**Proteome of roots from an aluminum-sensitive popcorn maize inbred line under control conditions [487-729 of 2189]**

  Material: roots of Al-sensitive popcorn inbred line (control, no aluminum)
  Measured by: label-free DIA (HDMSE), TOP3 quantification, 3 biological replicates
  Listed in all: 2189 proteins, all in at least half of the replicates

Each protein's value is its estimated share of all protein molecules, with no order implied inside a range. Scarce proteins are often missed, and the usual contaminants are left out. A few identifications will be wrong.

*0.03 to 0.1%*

| gene name | protein id | protein |
| --- | --- | --- |
| A0A1X7YHV0 | A0A1X7YHV0 | Malic enzyme |
| A0A1X7YIU4 | A0A1X7YIU4 | tRNA-synt_1 domain-containing protein |
| Ann7 | A0A096QXB7 | Annexin |
| B4G0F3 | B4G0F3 | Probable bifunctional methylthioribulose-1-phosphate dehydratase/enolase-phosphatase E1 |
| BIPE3 | O24581 | Luminal-binding protein 3 |
| Hb2 | Q3S3T0 | Hemoglobin 2 |
| K7UCH1 | K7UCH1 | Putative TCP-1/cpn60 chaperonin family protein |
| LIP | P49081 | Malate synthase, glyoxysomal |
| LOC100191248 | B4F848 | 20 kDa chaperonin chloroplastic |
| LOC100191408 | B4F8Q2 | Heat shock 70 kDa protein, mitochondrial |
| LOC100191456 | B4F8V9 | T-complex protein 1 subunit delta |
| LOC100191469 | B4F8X3 | Acyl-coenzyme A oxidase |
| LOC100191549 | B4F972 | Glutamate decarboxylase |
| LOC100191664 | B4F9P0 | Glycosyltransferase |
| LOC100191942 | C0P758 | Malic enzyme |
| LOC100192072 | B4FB81 | Fasciclin-like arabinogalactan protein 6 |
| LOC100192752 | K7UNZ8 | Titan9 |
| LOC100192829 | B6TYG2 | Enoyl-[acyl-carrier-protein] reductase |
| LOC100193000 | A0A1D6ETY2 | Triose phosphate isomerase2 |
| LOC100193140 | B4FDY6 | Proteasome subunit alpha type |
| LOC100193482 | B7ZYW4 | Glutamate-1-semialdehyde 21-aminomutase 2 chloroplastic |
| LOC100193617 | A0A1D6H842 | Importin beta-like SAD2 |
| LOC100194057 | A0A1D6KTT8 | 60S ribosomal protein L21-1 |
| LOC100194138 | B6SV32 | Coatomer subunit gamma |
| LOC100217040 | B4FL28 | Isovaleryl-CoA dehydrogenase mitochondrial |
| LOC100272259 | C0HFM6 | Chaperonin CPN60-like 2 mitochondrial |
| LOC100272402 | K7UDG5 | Proline--tRNA ligase cytoplasmic |
| LOC100272423 | B4FNJ6 | Ras-related protein ARA-3 |
| LOC100272465 | B4FNT0 | Ribosomal protein L17c |
| LOC100272522 | A0A096RVL5 | Alkaline/neutral invertase CINV2 |
| LOC100272769 | A0A1D6HME8 | 26S protease regulatory subunit 7 homolog A |
| LOC100272801 | B4FQS9 | Trans-cinnamate 4-monooxygenase |
| LOC100272886 | B4FRD9 | Eukaryotic translation initiation factor 3 subunit F |
| LOC100272900 | B4FRJ1 | Malate dehydrogenase |
| LOC100273417 | B4FVD5 | V-type proton ATPase subunit E3 |
| LOC100273435 | B4FVI8 | Diaminopimelate epimerase chloroplastic |
| LOC100273579 | A0A1D6HDL5 | Phenylalanine ammonia-lyase |
| LOC100274265 | B4FZU9 | Dihydropyrimidine dehydrogenase (NADP(+)) chloroplastic |
| LOC100274480 | B4G1C1 | Putative desiccation-related protein LEA14 |
| LOC100274532 | B4FU03 | Lecithin-cholesterol acyltransferase-like 1 |
| LOC100276690 | B6SJB0 | 60S ribosomal protein L31 |
| LOC100279149 | A0A1D6F1Q8 | Alanine aminotransferase10 |
| LOC100279472 | K7V1I3 | Ubiquitin-activating enzyme E1 2 |
| LOC100279930 | B8A0Q6 | Succinate dehydrogenase [ubiquinone] flavoprotein subunit, mitochondrial |
| LOC100279978 | B6TQW0 | Carboxypeptidase |
| LOC100280324 | B8A372 | Succinate dehydrogenase [ubiquinone] flavoprotein subunit, mitochondrial |
| LOC100280536 | B4F871 | Protein DJ-1 homolog D |
| LOC100280644 | B6TXX0 | Ribose-phosphate pyrophosphokinase 4 |
| LOC100280657 | B4FVJ0 | 60S ribosomal protein L4-1 |
| LOC100280993 | C4JBF5 | 60S ribosomal protein L9-1 |
| LOC100281485 | C0P5B0 | Asparaginyl-tRNA synthetase, cytoplasmic 3 |
| LOC100281701 | B6SXW8 | RuBisCO large subunit-binding protein subunit alpha |
| LOC100281960 | B6T1H5 | 60S ribosomal protein L12 |
| LOC100282199 | B4FLA2 | Chorismate synthase |
| LOC100282241 | A0A1D6NNV9 | Alpha/beta-Hydrolases superfamily protein |
| LOC100282254 | B6T5F2 | 60S ribosomal protein L13 |
| LOC100282281 | B4FTK9 | Alpha/beta-Hydrolases superfamily protein |
| LOC100282392 | A0A1D6LDQ8 | GroES-like zinc-binding alcohol dehydrogenase family protein |
| LOC100282419 | C0PCX3 | Tryptophan--tRNA ligase cytoplasmic |
| LOC100282508 | B6T872 | 60S ribosomal protein L32 |
| LOC100282728 | B4FMP6 | NAD(P)-linked oxidoreductase superfamily protein |
| LOC100282862 | B6T7B2 | 40S ribosomal protein S9 |
| LOC100282884 | B6TCC9 | Dolichyl-diphosphooligosaccharide--protein glycosyltransferase subunit 1 |
| LOC100283021 | B6TDW7 | Secretory protein |
| LOC100283088 | B7ZZ56 | Glycosyltransferase |
| LOC100283354 | A0A1D6KR27 | Prolyl carboxypeptidase like protein |
| LOC100283617 | B6TJY4 | Dihydrolipoamide acetyltransferase component of pyruvate dehydrogenase complex |
| LOC100283650 | C0PBY7 | Nucleoside diphosphate kinase |
| LOC100283656 | C0PI81 | Proteasome subunit alpha type |
| LOC100283826 | B4FS90 | Cysteine protease 1 |
| LOC100283864 | A0A1D6LVE5 | Gibberellin receptor GID1L2 |
| LOC100283919 | B6TN41 | 4-hydroxy-4-methyl-2-oxoglutarate aldolase |
| LOC100283920 | B6TN48 | 3-hydroxyisobutyryl-CoA hydrolase-like protein 5 |
| LOC100283947 | B6TNF1 | Calnexin |
| LOC100284307 | C0PC61 | Aldolase-type TIM barrel family protein |
| LOC100284565 | B6TV55 | Stem 28 kDa glycoprotein |
| LOC100284707 | B6TWN7 | Elongation factor 1-alpha |
| LOC100284721 | B4G1P9 | 3-N-debenzoyl-2-deoxytaxol N-benzoyltransferase |
| LOC100285056 | B4FY83 | Peroxidase |
| LOC100285801 | A0A1D6G380 | Cytidine deaminase 1 |
| LOC100285843 | B6UAK0 | Probable 6-phosphogluconolactonase |
| LOC100286151 | B6UF45 | Caffeoyl-CoA O-methyltransferase 1 |
| LOC100286342 | B4FRQ7 | Proteasome subunit beta |
| LOC100303864 | B6SN61 | Grx_C2.1-glutaredoxin subgroup I |
| LOC100381485 | A0A1D6I5W8 | ARP protein (REF) |
| LOC100381530 | C0HGT5 | T-complex protein 1 subunit delta |
| LOC100382060 | C0P406 | Vesicle-fusing ATPase |
| LOC100383287 | B6TNU0 | Eukaryotic translation initiation factor 2 gamma subunit |
| LOC100383421 | C0PFX0 | Glucose-6-phosphate 1-dehydrogenase |
| LOC100383424 | C0PFX5 | TIM-barrel signal transduction protein isoform 2 |
| LOC100383520 | C0PGQ1 | Glycine--tRNA ligase mitochondrial 1 |
| LOC100383595 | C0PHF6 | AAA-ATPase ASD mitochondrial |
| LOC100384514 | C0P869 | Dihydroxy-acid dehydratase chloroplastic |
| LOC100502201 | C4J986 | 60S ribosomal protein L30-2 |
| LOC103625850 | A0A1D6GGD7 | Allene oxide synthase chloroplastic |
| LOC103627358 | A0A1D6HBU2 | Glycerophosphodiester phosphodiesterase GDPDL3 |
| LOC103630531 | A0A1D6M748 | UDP-glycosyltransferase 88A1 |
| LOC103631778 | A0A1D6JQ63 | Alanine--glyoxylate aminotransferase 2 homolog 1 mitochondrial |
| LOC103638604 | K7VHU9 | Putative FAD-binding Berberine family protein |
| LOC103639054 | B4FP25 | 40S ribosomal protein S19 |
| LOC103639463 | C4IYM7 | Mitochondrial outer membrane protein porin 2 |
| LOC103641409 | A0A1D6J2J3 | Beta-glucosidase 17 |
| LOC103643291 | B6SRI4 | 14-3-3-like protein |
| LOC103650330 | A0A1D6MUQ1 | Beta-glucosidase 17 |
| LOC103651342 | A0A1D6NFC1 | ATP synthase subunit beta |
| LOC103653019 | K7UAY3 | Germin-like protein |
| LOC541837 | Q9FQB5 | Glutathione S-transferase GST 24 |
| LOC541850 | B6T033 | Glutathione S-transferase GSTU6 |
| LOC541946 | K7TIN2 | Glycine cleavage system P protein |
| LOC542205 | Q5IBC6 | DANA2 |
| LOC542252 | A0A1D6E7V9 | Malate synthase |
| LOC542344 | B4FTU3 | Plastid phosphate/phosphoenolpyruvate translocator2 |
| LOC542549 | A0A096QRL3 | Nana plant2 |
| LOC542690 | B8A0F3 | Hydroxymethylbutenyl diphosphate synthase1 |
| LOC542727 | A0A1D6NVZ6 | 3-phosphoshikimate 1-carboxyvinyltransferase |
| LOC542740 | B6SZY7 | Glutathione S-transferase IV |
| LOC542763 | C4J748 | DNA binding activity3 |
| P19950 | P19950 | Small ribosomal subunit protein uS11z |
| P49174 | P49174 | Beta-fructofuranosidase, cell wall isozyme |
| PDIL2-1 | Q5EUD7 | Protein disulfide isomerase |
| PDIL2-2 | Q5EUD6 | Protein disulfide isomerase |
| PER66 | A5H454 | Peroxidase 66 |
| PER70 | A5H452 | Peroxidase 70 |
| rf2b | Q7FWR0 | Aldehyde dehydrogenase2 |
| rf2d | Q8S529 | Aldehyde dehydrogenase5 |
| RH2 | Q2MJJ9 | Putative RH2 protein |
| RPL10 | P45633 | Large ribosomal subunit protein uL16 |
| TIF3A1 | Q9XHR2 | Eukaryotic translation initiation factor 3 subunit A |
| ZEAMMB73_Zm00001d002326 | A0A1D6DZK9 | Adenosylmethionine aminotransferase1 |
| ZEAMMB73_Zm00001d003584 | A0A1D6E9V7 | 12-oxo-phytodienoic acid reductase5 |
| ZEAMMB73_Zm00001d004172 | A0A1D6EEB9 | Putative translation elongation/initiation factor family protein |
| ZEAMMB73_Zm00001d004768 | A0A1D6EHD9 | Glycosyl hydrolase superfamily protein |
| ZEAMMB73_Zm00001d005085 | A0A1D6EJ56 | Ubiquitin-activating enzyme E1 2 |
| ZEAMMB73_Zm00001d005276 | A0A1D6ELH6 | Polyadenylate-binding protein 2 |
| ZEAMMB73_Zm00001d005925 | A0A1D6ERL1 | Glucose-6-phosphate isomerase |
| ZEAMMB73_Zm00001d006085 | A0A1D6ESS7 | Proteasome subunit beta type |
| ZEAMMB73_Zm00001d006936 | A0A1D6F264 | Peroxidase |
| ZEAMMB73_Zm00001d007160 | A0A1D6F4D0 | Peroxidase |
| ZEAMMB73_Zm00001d007301 | A0A1D6F5C3 | Protein disulfide-isomerase |
| ZEAMMB73_Zm00001d007508 | A0A1D6F6Y7 | T-complex protein 1 subunit theta |
| ZEAMMB73_Zm00001d008318 | A0A1D6FBU2 | Phosphoenolpyruvate carboxykinase |
| ZEAMMB73_Zm00001d008379 | A0A1D6FCB6 | Cysteine synthase1 |
| ZEAMMB73_Zm00001d008727 | A0A1D6FF00 | Phospholipase D2 |
| ZEAMMB73_Zm00001d009431 | C0P3X0 | Farnesyl pyrophosphate synthase1 |
| ZEAMMB73_Zm00001d009504 | A0A1D6FJS8 | Dynamin protein 1A |
| ZEAMMB73_Zm00001d009850 | A0A1D6FMD1 | Importin subunit alpha |
| ZEAMMB73_Zm00001d010020 | A0A1D6FNL4 | Mitochondrial dicarboxylate/tricarboxylate transporter DTC |
| ZEAMMB73_Zm00001d010614 | A0A1D6FSD1 | 40S ribosomal protein S26 |
| ZEAMMB73_Zm00001d010631 | A0A1D6FSJ2 | 60S ribosomal protein L24 |
| ZEAMMB73_Zm00001d010733 | A0A1D6FTA6 | Ras-related protein RABG3f |
| ZEAMMB73_Zm00001d011349 | B6TQC0 | 3-N-debenzoyl-2-deoxytaxol N-benzoyltransferase |
| ZEAMMB73_Zm00001d011610 | A0A1D6G2C4 | Glutamate synthase 1 |
| ZEAMMB73_Zm00001d012086 | A0A1D6G6E5 | Dolichyl-diphosphooligosaccharide--protein glycosyltransferase subunit 2 |
| ZEAMMB73_Zm00001d012518 | A0A1D6G992 | 2,3-bisphosphoglycerate-independent phosphoglycerate mutase |
| ZEAMMB73_Zm00001d012897 | A0A1D6GDT3 | Clathrin heavy chain 2 |
| ZEAMMB73_Zm00001d013086 | A0A1D6GFP8 | 40S ribosomal protein S18 |
| ZEAMMB73_Zm00001d014073 | A0A1D6GPR5 | 60S ribosomal protein L23 |
| ZEAMMB73_Zm00001d014530 | A0A1D6GU17 | Phenolic glucoside malonyltransferase 1 |
| ZEAMMB73_Zm00001d014944 | A0A1D6GY22 | Lactate dehydrogenase1 |
| ZEAMMB73_Zm00001d015088 | A0A1D6GZ86 | 3-isopropylmalate dehydratase large subunit |
| ZEAMMB73_Zm00001d015459 | A0A1D6H286 | 4-coumarate--CoA ligase 1 |
| ZEAMMB73_Zm00001d015526 | B4FMZ5 | Proteasome subunit beta |
| ZEAMMB73_Zm00001d017239 | A0A1D6HD80 | RAN GTPase-activating protein 2 |
| ZEAMMB73_Zm00001d017274 | A0A1D6HDL1 | Phenylalanine ammonia-lyase |
| ZEAMMB73_Zm00001d017985 | A0A1D6HJS3 | Pyruvate dehydrogenase E1 component alpha subunit |
| ZEAMMB73_Zm00001d018349 | A0A1D6HN04 | T-complex protein 1 subunit alpha |
| ZEAMMB73_Zm00001d018468 | A0A1D6HP90 | Formaldehyde dehydrogenase homolog1 |
| ZEAMMB73_Zm00001d018479 | A0A1D6HPC4 | NADH dehydrogenase [ubiquinone] 1 alpha subcomplex subunit 9 mitochondrial |
| ZEAMMB73_Zm00001d018535 | A0A1D6HQ77 | Brick1 |
| ZEAMMB73_Zm00001d019106 | A0A1D6HV50 | Coatomer subunit gamma |
| ZEAMMB73_Zm00001d019312 | A0A1D6HWS1 | Dirigent protein |
| ZEAMMB73_Zm00001d021067 | A0A1D6I867 | Clathrin heavy chain 2 |
| ZEAMMB73_Zm00001d021965 | A0A1D6II57 | Peroxidase |
| ZEAMMB73_Zm00001d022316 | A0A1D6IL24 | Proteasome endopeptidase complex |
| ZEAMMB73_Zm00001d022327 | B6TKK2 | Gibberellin receptor GID1L2 |
| ZEAMMB73_Zm00001d022457 | A0A1D6IN00 | Peroxidase |
| ZEAMMB73_Zm00001d023538 | A0A1D6IU01 | Long chain acyl-CoA synthetase 9 chloroplastic |
| ZEAMMB73_Zm00001d024000 | A0A1D6IX82 | Beta-glucosidase3 |
| ZEAMMB73_Zm00001d024194 | A0A1D6IXX2 | Aspartic proteinase A1 |
| ZEAMMB73_Zm00001d024767 | B8A2B0 | Aspartic proteinase A1 |
| ZEAMMB73_Zm00001d024868 | K7TMU1 | Basic blue protein |
| ZEAMMB73_Zm00001d025617 | K7TPT6 | General regulatory factor2 |
| ZEAMMB73_Zm00001d028207 | A0A1D6JT16 | ATP synthase subunit gamma mitochondrial |
| ZEAMMB73_Zm00001d028396 | A0A1D6JVQ5 | 26S proteasome non-ATPase regulatory subunit 4-like protein |
| ZEAMMB73_Zm00001d028426 | A0A1D6JW41 | 40S ribosomal protein S20-1 |
| ZEAMMB73_Zm00001d028750 | A0A1D6JZD6 | Asparagine synthetase [glutamine-hydrolyzing] |
| ZEAMMB73_Zm00001d029170 | A0A1D6K364 | Superoxide dismutase |
| ZEAMMB73_Zm00001d031929 | A0A1D6KMC9 | Dihydroxy-acid dehydratase chloroplastic |
| ZEAMMB73_Zm00001d032114 | A0A1D6KNM8 | D-3-phosphoglycerate dehydrogenase 2 chloroplastic |
| ZEAMMB73_Zm00001d032282 | A0A1D6KPP2 | Aminopeptidase |
| ZEAMMB73_Zm00001d033480 | A0A1D6KZ65 | 5-methyltetrahydropteroyltriglutamate--homocysteine methyltransferase |
| ZEAMMB73_Zm00001d033596 | C0PFF5 | Proteasome subunit beta |
| ZEAMMB73_Zm00001d034644 | B4FEJ6 | Actin depolymerizing factor3 |
| ZEAMMB73_Zm00001d034771 | A0A1D6LAW3 | Elongation factor 2 |
| ZEAMMB73_Zm00001d035201 | A0A1D6LEZ7 | 60S acidic ribosomal protein P0 |
| ZEAMMB73_Zm00001d036108 | A0A1D6LKR5 | Proteasome subunit beta type-6 |
| ZEAMMB73_Zm00001d036366 | A0A1D6LMS1 | Basic endochitinase B |
| ZEAMMB73_Zm00001d037538 | A0A1D6LYR0 | Arginine--tRNA ligase chloroplastic/mitochondrial |
| ZEAMMB73_Zm00001d037606 | A0A1D6LZC0 | Importin subunit alpha |
| ZEAMMB73_Zm00001d037700 | A0A1D6LZX9 | Heat shock protein 4 |
| ZEAMMB73_Zm00001d037770 | A0A1D6M0B3 | Phosphoribosylformylglycinamidine cyclo-ligase |
| ZEAMMB73_Zm00001d037818 | A0A1D6M0R1 | Phosphoribosylaminoimidazole carboxylase family protein / AIR carboxylase family protein |
| ZEAMMB73_Zm00001d037905 | A0A1D6M1P6 | Elongation factor 1-alpha |
| ZEAMMB73_Zm00001d038374 | A0A1D6M5V2 | 60S ribosomal protein L36 |
| ZEAMMB73_Zm00001d038792 | A0A1D6MAK9 | Phosphotransferase |
| ZEAMMB73_Zm00001d038841 | A0A1D6MB64 | Putative aldehyde dehydrogenase MIS1 |
| ZEAMMB73_Zm00001d039042 | A0A1D6MD05 | 14-3-3-like protein GF14 nu |
| ZEAMMB73_Zm00001d039157 | A0A1D6MDY4 | V-type proton ATPase subunit C |
| ZEAMMB73_Zm00001d039640 | A0A1D6MJX7 | Double Clp-N motif-containing P-loop nucleoside triphosphate hydrolase superfamily protein |
| ZEAMMB73_Zm00001d039670 | A0A1D6MK62 | Phospholipase D1 |
| ZEAMMB73_Zm00001d040257 | A0A1D6MPG6 | T-complex protein 1 subunit beta |
| ZEAMMB73_Zm00001d040503 | A0A1D6MR41 | Retrovirus-related Pol polyprotein LINE-1 |
| ZEAMMB73_Zm00001d040515 | A0A1D6MR55 | Gamma carbonic anhydrase 1 mitochondrial |
| ZEAMMB73_Zm00001d041105 | A0A1D6MU58 | E3 ubiquitin-protein ligase UPL1 |
| ZEAMMB73_Zm00001d041663 | A0A1D6MXK3 | Jasmonate-induced protein |
| ZEAMMB73_Zm00001d042323 | A0A1D6N2W0 | 40S ribosomal protein S7 |
| ZEAMMB73_Zm00001d042398 | A0A1D6N3J1 | Dolichyl-diphosphooligosaccharide--protein glycosyltransferase subunit 2 |
| ZEAMMB73_Zm00001d043469 | A0A1D6NCD4 | Trehalose-6-phosphate synthase7 |
| ZEAMMB73_Zm00001d043544 | A0A1D6ND56 | Glycosyltransferase |
| ZEAMMB73_Zm00001d043771 | A0A1D6NER8 | Putative phosphoethanolamine N-methyltransferase |
| ZEAMMB73_Zm00001d044060 | A0A1D6NHK3 | ADP,ATP carrier protein |
| ZEAMMB73_Zm00001d044106 | A0A1D6NHS9 | Glycosyltransferase |
| ZEAMMB73_Zm00001d044250 | A0A1D6NJW9 | Carbamoyl-phosphate synthase large chain chloroplastic |
| ZEAMMB73_Zm00001d044271 | A0A1D6NK29 | Protein ROOT HAIR DEFECTIVE 3 |
| ZEAMMB73_Zm00001d045027 | K7V9P7 | 3-oxoacyl-[acyl-carrier-protein] synthase I chloroplastic |
| ZEAMMB73_Zm00001d045139 | A0A1D6NTY5 | Vacuolar proton pump homolog1 |
| ZEAMMB73_Zm00001d046456 | A0A1D6P2U7 | 3-hydroxyisobutyryl-CoA hydrolase-like protein 3 mitochondrial |
| ZEAMMB73_Zm00001d046600 | A0A1D6P3Y9 | Proteasome subunit beta type |
| ZEAMMB73_Zm00001d047477 | A0A1D6PAA6 | Nascent polypeptide-associated complex alpha subunit-like protein |
| ZEAMMB73_Zm00001d047667 | A0A1D6PC80 | Argininosuccinate lyase chloroplastic |
| ZEAMMB73_Zm00001d047893 | A0A1D6PEH7 | Phosphoenolpyruvate carboxykinase homolog2 |
| ZEAMMB73_Zm00001d048091 | A0A1D6PH50 | ATP synthase subunit gamma mitochondrial |
| ZEAMMB73_Zm00001d048890 | A0A1D6PR01 | Acyl-coenzyme A oxidase |
| ZEAMMB73_Zm00001d049830 | A0A1D6PYC0 | Nascent polypeptide-associated complex subunit alpha-like protein 3 |
| ZEAMMB73_Zm00001d051685 | A0A1D6Q9C5 | ADP,ATP carrier protein 2, mitochondrial |
| ZEAMMB73_Zm00001d052022 | A0A1D6QC33 | Plasma membrane ATPase |
| ZEAMMB73_Zm00001d052050 | A0A1D6QCD2 | Nudix hydrolase 3 |
| ZEAMMB73_Zm00001d052335 | A0A1D6QGH7 | Peroxidase |
| ZEAMMB73_Zm00001d053232 | A0A1D6QMX9 | 26S proteasome non-ATPase regulatory subunit 3 homolog A |
| ZEAMMB73_Zm00001d053609 | A0A1D6QQQ0 | Coatomer subunit beta' |
| ZEAMMB73_Zm00001d053674 | A0A1D6QRF3 | Tubulin binding cofactor C domain-containing protein |
| ZEAMMB73_Zm00001d053865 | K7UBP7 | Tyrosine-sulfated glycopeptide receptor 1 |
| ZmPCNA2 | Q9SAQ3 | Proliferating cell nuclear antigen |